Arabidopsis seedling proteasomes purified through tagged regulatory subunit RPT4b without ATP, against an untagged control

RPT4b is one of two Arabidopsis paralogs of RPT4, an AAA-ATPase in the base of the proteasome regulatory particle (RP). Proteasomes were affinity-purified from whole seedlings through tagged RPT4b and compared with the same procedure on untagged Col-0 seedlings. ATP was omitted, so the RP and the core protease (CP) are less firmly held together.

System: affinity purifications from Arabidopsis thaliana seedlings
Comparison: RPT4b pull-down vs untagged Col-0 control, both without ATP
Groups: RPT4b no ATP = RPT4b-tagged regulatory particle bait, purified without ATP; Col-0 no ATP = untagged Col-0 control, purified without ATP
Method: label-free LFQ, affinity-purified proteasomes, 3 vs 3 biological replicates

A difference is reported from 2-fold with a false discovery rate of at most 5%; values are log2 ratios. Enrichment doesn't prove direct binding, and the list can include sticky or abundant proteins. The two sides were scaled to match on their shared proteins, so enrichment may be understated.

Of 660 proteins tested, 49 were enriched.

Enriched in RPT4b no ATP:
Gene	Accession	Description	Log2 fold change	Replicates agreeing
RPN2B	Q9MAT0	26S proteasome non-ATPase regulatory subunit 1 homolog B	+6.9	3/3
RPT4B	Q9MAK9	26S proteasome regulatory subunit S10B homolog B	+6.9	3/3
RPN9A	Q8RWF0	26S proteasome non-ATPase regulatory subunit 13 homolog A	+6.7	3/3
At2g26780	AT2G26780	ARM repeat superfamily protein	+6.7	3/3
RPN8A	O24412	26S proteasome non-ATPase regulatory subunit 7 homolog A	+6.3	3/3
RPT1A	Q9SSB5	26S proteasome regulatory subunit 7 homolog A	+6.2	3/3
RPN2A	O48844	26S proteasome non-ATPase regulatory subunit 1 homolog A	+6.2	3/3
At2g03430	AT2G03430	Ankyrin repeat family protein	+6.1	3/3
RPN3B	Q9LQR8	26S proteasome non-ATPase regulatory subunit 3 homolog B	+6.1	3/3
RPN5A	Q9FIB6	26S proteasome non-ATPase regulatory subunit 12 homolog A	+6.1	3/3
RPN6	Q9LP45	26S proteasome non-ATPase regulatory subunit 11 homolog	+6.1	3/3
RPT3	Q9SEI4	26S proteasome regulatory subunit 6B homolog	+6.1	3/3
RPN1A	Q9SIV2	26S proteasome non-ATPase regulatory subunit 2 homolog A	+6.0	3/3
RPN7	Q93Y35	26S proteasome non-ATPase regulatory subunit 6 homolog	+6.0	3/3
RPN9B	Q8GYA6	26S proteasome non-ATPase regulatory subunit 13 homolog B	+6.0	3/3
RPN12A	Q9SGW3	26S proteasome non-ATPase regulatory subunit 8 homolog A	+6.0	3/3
RPN11	Q9LT08	26S proteasome non-ATPase regulatory subunit 14 homolog	+5.9	3/3
AT3G15180	AT3G15180	ARM repeat superfamily protein	+5.9	3/3
RPT5B	O04019	26S proteasome regulatory subunit 6A homolog B	+5.9	3/3
RPN10	P55034	26S proteasome non-ATPase regulatory subunit 4 homolog	+5.8	3/3
RPN3A	Q9LNU4	26S proteasome non-ATPase regulatory subunit 3 homolog A	+5.8	3/3
RPT6A	Q9C5U3	26S proteasome regulatory subunit 8 homolog A	+5.7	3/3
PBD1	O23714	Proteasome subunit beta type-2-A	+5.5	3/3
RPT5A	Q9SEI2	26S proteasome regulatory subunit 6A homolog A	+5.5	3/3
PBD2	O24633	Proteasome subunit beta type-2-B	+5.1	3/3
PAA2	O81147	Proteasome subunit alpha type-6-B	+5.0	3/3
PBE1	O23717	Proteasome subunit beta type-5-A	+4.5	3/3
PBF1	P42742	Proteasome subunit beta type-1	+4.4	3/3
PAG1	O23715	Proteasome subunit alpha type-3	+4.2	3/3
PBA1	Q8LD27	Proteasome subunit beta type-6	+4.2	3/3
PAA1	O81146	Proteasome subunit alpha type-6-A	+4.2	3/3
PBG1	Q7DLR9	Proteasome subunit beta type-4	+4.2	3/3
PAC1	O81148	Proteasome subunit alpha type-4-A	+3.9	3/3
PBC1	Q9XI05	Proteasome subunit beta type-3-A	+3.7	3/3
PAB1	O23708	Proteasome subunit alpha type-2-A	+3.4	3/3
RPN1B	Q6XJG8	26S proteasome non-ATPase regulatory subunit 2 homolog B	+3.4	3/3
PAF2	O23712	Proteasome subunit alpha type-1-B	+2.9	3/3
PBB1	O23710	Proteasome subunit beta type-7-A	+2.6	3/3
CRA1	P15455	12S seed storage protein CRA1	+2.5	3/3
CRC	Q96318	12S seed storage protein CRC	+2.1	3/3
RPT2B	Q9SL67	26S proteasome regulatory subunit 4 homolog B	+1.4	3/3
APA1	O65390	Aspartic proteinase A1	+1.2	3/3
PORB	P21218	Protochlorophyllide reductase B, chloroplastic	+1.1	3/3
AHA2	P19456	ATPase 2, plasma membrane-type	+1.0	3/3

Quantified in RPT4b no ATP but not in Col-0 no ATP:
Symbol	Accession	Name	Replicates detected
RPN8B	Q9C774	26S proteasome non-ATPase regulatory subunit 7 homolog B	3/3
RPN5B	Q8VWK0	26S proteasome non-ATPase regulatory subunit 12 homolog B	3/3
PBE2	Q9LIP2	Proteasome subunit beta type-5-B	3/3
PAD2	O24616	Proteasome subunit alpha type-7-B	3/3
At5g57950	AT5G57950	26S proteasome regulatory subunit, putative	3/3

The list is led by the bait and by lid and base subunits of the regulatory particle, with core protease subunits enriched less strongly. ARM-repeat proteins and the ankyrin-repeat protein At2g03430 are co-enriched with the RP subunits. Their domain types match those of known proteasome-associated and RP assembly factors.